Equus caballus AP1S2 AP complex subunit sigma

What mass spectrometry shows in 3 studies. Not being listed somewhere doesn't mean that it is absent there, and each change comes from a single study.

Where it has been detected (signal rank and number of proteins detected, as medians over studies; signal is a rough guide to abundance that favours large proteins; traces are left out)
- superficial digital flexor tendon — rank 2200 of 4600 (1 study)
- myofibroblasts — rank 1900 of 3200 (1 study)
- articular cartilage — rank 1900 of 3000 (1 study)
- deep digital flexor tendon — rank 2400 of 3900 (1 study)
- common digital extensor tendon — rank 2500 of 3800 (1 study)